Title: EF-hand calcium-binding domain-containing protein 4B (CRACR2A) in Homo sapiens

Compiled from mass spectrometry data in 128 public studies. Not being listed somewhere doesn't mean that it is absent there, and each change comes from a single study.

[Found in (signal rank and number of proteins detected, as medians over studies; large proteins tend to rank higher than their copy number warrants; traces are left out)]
  AMO-1 cells — no. 1400 of 5300 (1 study)
  exocrine pancreas parenchyma — no. 2000 of 5900 (1 study)
  PL-21 cells — no. 2100 of 5700 (1 study)
  Jurkat cells — no. 2400 of 7700 (5 studies, 380 to 4800)
  blood neutrophils — no. 1700 of 3800 (7 studies, 1000 to 2400)
  pancreatic stroma — no. 2200 of 5300 (1 study)
  neutrophils — no. 1700 of 3200 (3 studies, 1700 to 1800)
  sperm — no. 2200 of 5000 (1 study)
  AML cells — no. 2500 of 6000 (3 studies, 570 to 2800)
  colon goblet cells — no. 2700 of 6800 (1 study)
  OVCAR-8 cells — no. 2700 of 6600 (1 study)
  BLM cells — no. 2900 of 7700 (1 study)
  blood platelets — no. 2200 of 4100 (1 study)
  K029A cells — no. 2700 of 6300 (1 study)
  vertebra bone marrow — no. 2600 of 5400 (1 study)
  RS4;11 cells — no. 2700 of 5800 (1 study)
  SW620 cells — no. 3100 of 7300 (2 studies, 2700 to 3500)
  pelvis bone marrow — no. 2700 of 5500 (1 study)
  ML-2 cells — no. 2800 of 5800 (1 study)
  OCI-AML2 cells — no. 2900 of 6100 (1 study)
  KM12C cells — no. 3200 of 6800 (1 study)
  U937 cells — no. 3100 of 6400 (3 studies, 2700 to 4500)
  THP-1 cells — no. 3000 of 6100 (2 studies, 2900 to 3200)
  Kasumi-1 cells — no. 2800 of 5000 (2 studies, 2600 to 3000)
  SEM cells — no. 3600 of 8100 (1 study)
  honeycomb cyst airway — no. 2400 of 3500 (1 study)
  NALM-6 cells — no. 3700 of 8100 (1 study)
  HL-60 cells — no. 3100 of 5800 (2 studies, 2700 to 3600)
  A431 cells — no. 3700 of 7900 (1 study)
  KM12SM cells — no. 3400 of 6700 (1 study)
  skin-derived mast cells — no. 2700 of 4100 (1 study)
  transplanted colon organoids — no. 3500 of 6700 (1 study)
  SIG-M5 cells — no. 3200 of 5800 (1 study)
  KBM-7 cells — no. 3700 of 7500 (1 study)
  MM.1S cells — no. 3300 of 5900 (3 studies, 1900 to 3400)
  OCI-AML3 cells — no. 3300 of 6000 (1 study)
  JJN-3 cells — no. 3900 of 8400 (1 study)
  EOL-1 cells — no. 3300 of 5900 (1 study)
  NCI-H929 cells — no. 4000 of 8500 (1 study)
  melanoma cells — no. 3700 of 7400 (1 study)
  bone marrow plasma cells — no. 3400 of 5900 (1 study)
  peripheral blood leukocytes — no. 2800 of 4100 (1 study)
  PLB-985 cells — no. 3400 of 5900 (1 study)
  A375 cells — no. 3700 of 7000 (4 studies, 3400 to 5000)
  T cells — no. 3200 of 5100 (1 study)
  K562 cells — no. 4000 of 7800 (4 studies, 3400 to 4700)
  OCI-Ly1 cells — no. 4100 of 7900 (1 study)
  NB4 cells — no. 3600 of 6000 (1 study)
  LM2 cells — no. 4000 of 7400 (1 study)
  colon organoids — no. 4100 of 7500 (1 study)
  SK-MEL-147 cells — no. 4200 of 8000 (1 study)
  KG-1 cells — no. 3700 of 6000 (1 study)
  ME-1 cells — no. 3600 of 5800 (1 study)
  HCT116 cells — no. 4400 of 8400 (4 studies, 1600 to 4600)
  peripheral blood mononuclear cells — no. 3800 of 6500 (2 studies, 3700 to 4000)
  Ramos cells — no. 3900 of 6600 (1 study)
  CD8+ CAR-T cells — no. 3800 of 6400 (1 study)
  MOLM-13 cells — no. 4200 of 7600 (2 studies, 3400 to 5000)
  lymphoma cell lines — no. 4600 of 9100 (1 study)
  urothelial cells (Homo sapiens with BK polyomavirus) — no. 4200 of 7500 (1 study)
  A375R cells — no. 3700 of 5600 (1 study)
  OCI-AML5 cells — no. 3700 of 5900 (1 study)
  H441 cells — no. 4300 of 7600 (1 study)
  KG-1a cells — no. 3800 of 6000 (1 study)
  urothelial cells — no. 4300 of 7500 (1 study)
  KM12L4a cells — no. 3700 of 5600 (1 study)
  prostate cancer organoids — no. 4300 of 7100 (1 study)
  RKO cells — no. 4300 of 7300 (3 studies, 2200 to 5100)
  TEX cells — no. 4200 of 6800 (1 study)
  UT-7 cells — no. 3900 of 5900 (1 study)
  HT-1080 cells — no. 4700 of 8500 (2 studies, 4600 to 4900)
  LPS141 cells — no. 4200 of 6600 (1 study)
  mesenchymal stem cells — no. 4300 of 6900 (2 studies, 3400 to 5200)
  MDA-MB-231 cells — no. 4600 of 7700 (5 studies, 3000 to 5800)
  SK-MEL-2 cells — no. 4700 of 8000 (1 study)
  MV4-11 cells — no. 4500 of 7000 (4 studies, 3300 to 5200)
  WM239A cells — no. 4500 of 7200 (1 study)
  SW480 cells — no. 4900 of 8200 (4 studies, 2800 to 6300)
  colorectal tumor — no. 4800 of 8000 (2 studies, 3500 to 6100)
  SK-MEL-28 cells — no. 5600 of 11000 (1 study)
  T-ALL cells — no. 4700 of 7500 (1 study)
  U2OS cells — no. 4800 of 7600 (7 studies, 2600 to 5900)
  leukemic stem/progenitor cells — no. 4900 of 7800 (1 study)
  U1 cells (Homo sapiens with Human immunodeficiency virus 1) — no. 4500 of 6400 (1 study)
  SUM159PT cells — no. 4800 of 7200 (1 study)
  HT-29 cells — no. 5200 of 8300 (2 studies, 3800 to 6600)
  1BR3-hTERT cells — no. 4900 of 7400 (1 study)
  1321N1 cells — no. 6100 of 11000 (1 study)
  OPM-2 cells — no. 5300 of 8100 (1 study)
  LS1034 cells — no. 5200 of 7900 (1 study)
  PSN1 cells — no. 5600 of 8900 (1 study)
  COR-L24 cells — no. 5600 of 8500 (1 study)
  LP-1 cells — no. 5700 of 8100 (1 study)
  endothelial colony forming cells — no. 5800 of 8300 (1 study)
  lung — no. 6300 of 9800 (2 studies, 5600 to 7100)

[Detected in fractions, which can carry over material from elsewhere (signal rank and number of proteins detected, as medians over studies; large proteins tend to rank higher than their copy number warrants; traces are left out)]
  seminal plasma, extracellular vesicles — no. 190 of 2200 (1 study)
  MM.1S cells, cell surface — no. 500 of 2900 (1 study)
  HEK293T cells, REEP5-positive ER membrane vesicles — no. 600 of 3700 (1 study)
  HEK293T cells, SEC61b-positive ER membrane vesicles — no. 480 of 1700 (1 study)
  AMO-1 cells, cell surface — no. 870 of 3400 (1 study)
  Jurkat cells, extracellular vesicles — no. 1200 of 4600 (1 study)
  HEK293T cells, microsomes — no. 1900 of 6400 (1 study)

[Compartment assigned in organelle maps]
  golgi apparatus — THP-1 cells

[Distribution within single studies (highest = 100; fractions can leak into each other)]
  haematopoietic and lymphoid cancer cell lines 100, pleura cancer cell lines 82, upper aerodigestive tract cancer cell lines 47, stomach cancer cell lines 35, down to thyroid cancer cells 6
  LCC2 cells 100, HCC1569 cells 93, MCF7 cells 86, HCC1937 cells 51, down to HCC70 cells 29
  HCC1419 cells 100, MCF7 cells 30, HCC38 cells 21, HCC1143 cells 16, down to MDA-MB-157 cells 11
  SUM185PE cells 100, MDA-MB-231 cells 32, HCC1937 cells 28, BT-549 cells 20, down to MDA-MB-453 cells 16
  RKO cells 100, HT-29 cells 48, induced pluripotent stem cells 22
  PL-21 cells 100, HL-60 cells 67, RS4;11 cells 63, ML-2 cells 59, down to SKM-1 cells 13
  TALL-104 cells 100, SEM cells 73, Kasumi-10 cells 73, ALL-PO cells 70, down to P12-ICHIKAWA cells 35
  Jurkat cells 100, LPS141 cells 92, BLM cells 77, A431 cells 54, down to SK-MEL-2 cells 30
  fractions of HEK293T cells: REEP5-positive ER membrane vesicles 100, microsomes 28, whole 11

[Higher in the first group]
  goblet cells of human colon organoids grown in vitro vs stem cells of human colon organoids grown in vitro; goblet cells vs stem cells: 1.7× (n=3)
  cultured human cells; FBL knockdown vs scrambled control, 96 h: 1.8× (n=3)
  cultured human cells; STM METTL3 inhibitor vs DMSO: 1.3× (n=4)
  human K029A melanoma cells; chronic BRAF-inhibitor resistant vs parental, both DMSO-treated: 9.3× (n=3)
  lysosomes isolated by Lyso-IP from human K562 CRISPRi cells (total lysosomal extract); MYLIP knockdown vs non-targeting control: 2.4× (n=3)
  human MCF7 breast cancer cells; tamoxifen-resistant (TAMR) vs parental, both serum-starved and unstimulated: 1.6× (n=3)
  human MCF7 breast cancer cells; tamoxifen-resistant (TAMR) cells with 4-hydroxytamoxifen vs parental cells in normal medium: 2.6× (n=3)
  human SW620 colorectal adenocarcinoma cells vs human SW480 colorectal adenocarcinoma cells; SW620 vs SW480 cells: 1.3× (n=3)

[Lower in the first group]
  human HEK293T cells; cysteine-free medium vs complete medium (24 h): 1.6× (n=4)
  human HEK293T cells; MLN4924 vs DMSO in cysteine-free medium: 1.8× (n=4)
  human HEK293T cells; MARCHF6 knockout vs non-targeting control: 1.4× (n=3)
  human HL-60 acute myeloid leukemia cells; venetoclax-azacitidine resistant subline vs parental: quantified only in parental (n=4)
  human JeKo-1 mantle cell lymphoma cells with CRISPR activation; CTL019 CAR-T cells (3 days) vs no CAR-T cells, non-targeting control: 1.8× (n=3)
  immortalized human KM155C25 skeletal muscle satellite cells; differentiation day 1 (24 h) vs proliferating myoblasts (day -1): 1.5× (n=3)
  immortalized human KM155C25 skeletal muscle satellite cells; differentiation day 2 (48 h) vs proliferating myoblasts (day -1): 1.3× (n=3)
  immortalized human KM155C25 skeletal muscle satellite cells; differentiation day 3 (72 h) vs proliferating myoblasts (day -1): 1.4× (n=3)
  immortalized human KM155C25 skeletal muscle satellite cells; differentiation day 4 (96 h) vs proliferating myoblasts (day -1): 1.6× (n=3)
  human MCF7 breast cancer cells; long-term estrogen-deprived (LTED) vs parental, both serum-starved and unstimulated: quantified only in parental 0 min (n=3)
  human MCF7 breast cancer cells; long-term estrogen-deprived (LTED) cells in their own estrogen-free medium vs parental cells in normal medium: quantified only in parental (n=3)
  human MCF7 breast cancer cells; long-term estrogen deprivation vs parental regular medium: 1.7× (n=3)
  human MM1.S multiple myeloma cells; dexamethasone plus spironolactone 10 µM vs solvent control: 2× (n=4)
  human MOLM-14 acute myeloid leukemia cells; 100 nM crenolanib vs DMSO control: 1.5× (n=3)

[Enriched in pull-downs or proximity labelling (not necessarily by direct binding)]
  streptavidin pull-downs from human A2780 ovarian cancer cells expressing mycBirA*; mycBirA*-Rab11a vs mycBirA* alone: quantified only in Rab11a (n=4)
  streptavidin pull-downs from human A2780 ovarian cancer cells expressing mycBirA*; mycBirA*-Rab25 vs mycBirA* alone: quantified only in Rab25 (n=4)
  streptavidin pull-downs of biotinylated proteins from human Jurkat T cells; Kv1.3-TurboID fusion pull-down vs non-TurboID control pull-down: quantified only in Kv1.3-TurboID (n=3)
  streptavidin pull-downs from human NB4 promyelocytic leukemia cells differentiated with ATRA for 7 days; BirA-KINDLIN3 vs wild type, both with biotin: quantified only in BirA-KINDLIN3 + biotin (n=3)
  APEX2 proximity-labelling streptavidin pull-downs from human U2OS Flp-In T-REx cells expressing mitochondria-anchored FRB-FIS1; APEX2-ULK1-K46I vs APEX2 alone, both tethered to mitochondria: 3.6× (n=3)
  immunoprecipitates from human U2OS cells; MCL1 pull-down vs control IgG, in control siRNA cells: quantified only in MCL1 IP, control siRNA (n=3)
  streptavidin pull-downs of biotinylated proteins from human umbilical vein endothelial cells (HUVEC); Rab27a-APEX2 pull-down vs NES-APEX2 pull-down: 2.3× (n=3)
  streptavidin pull-downs of biotinylated proteins from human umbilical vein endothelial cells (HUVEC); Rab3b-APEX2 pull-down vs NES-APEX2 pull-down: 3.7× (n=3)

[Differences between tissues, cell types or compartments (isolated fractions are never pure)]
  human HEK293T cells expressing cleavable epitope-tagged REEP5; microsomes vs cell lysate: 2.2× higher (n=3)
  Homo sapiens; HT-29 cells vs iPSCs: 2.1× higher (n=3)
  Homo sapiens; RKO cells vs iPSCs: 4.5× higher (n=3)

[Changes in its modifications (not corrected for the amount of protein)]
  K414 acetylation (Q9BSW2): human HAP1 cells; MS-275 (3 µM, 24 h) vs untreated: 1.5× lower (n=3)
  S19 phosphorylation (Q9BSW2): human BL-2 Burkitt lymphoma cells; 30 min anti-IgM stimulation vs unstimulated, both with DMSO solvent: 1.6× higher (n=2)
  S26 phosphorylation (Q9BSW2): human Jurkat T cells; activation for 6 h vs unstimulated: 2.1× lower (n=3)
  S26 phosphorylation (Q9BSW2): human OVCAR5 ovarian cancer cells; cisplatin for 24 h vs untreated, V5-CT45 cells: 3.6× lower (n=4)
  S440 phosphorylation (Q9BSW2): human DLD-1 cells; 10% serum (10 min) vs untreated: 1.8× higher (n=4)
  S440 phosphorylation (Q9BSW2): human MIA PaCa-2 cells; 10% serum (10 min) vs untreated: 1.6× higher (n=4)
  S473 phosphorylation (Q9BSW2): human BT-474 cells; 10% serum (10 min) vs untreated: 2.6× lower (n=4)
  S473 phosphorylation (Q9BSW2): human cardiac myocytes (HCM) in culture; 10% serum (10 min) vs untreated: 1.7× lower (n=4)
  S473 phosphorylation (Q9BSW2): human MIA PaCa-2 cells; 10% serum (10 min) vs untreated: 2× lower (n=4)
  S473 phosphorylation (Q9BSW2): human OVCAR-8 ovarian cancer cells; brigatinib (2.5 µM, 24 h) vs untreated: 1.9× lower (n=3)
  S473 phosphorylation (Q9BSW2): human skin-derived mast cells cultured from skin; SCF (8 min) vs untreated: 5× higher (n=3)
  S473 phosphorylation (Q9BSW2): human skin-derived mast cells cultured from skin; SCF (30 min) vs untreated: 6.5× higher (n=3)
  S473 phosphorylation (Q9BSW2): human skin-derived mast cells cultured from foreskin tissue; SCF (8 min) vs untreated: 5× higher (n=3)
  S473 phosphorylation (Q9BSW2): human skin-derived mast cells cultured from foreskin tissue; SCF (30 min) vs untreated: 6.5× higher (n=3)
  S521 phosphorylation (Q9BSW2): human MIA PaCa-2 pancreatic cancer cells; MRTX1257 (24 h) vs DMSO: 1.6× lower (n=4)
  Y446 phosphorylation (Q9BSW2): human cardiac myocytes (HCM) in culture; 10% serum (10 min) vs untreated: 20× lower (n=4)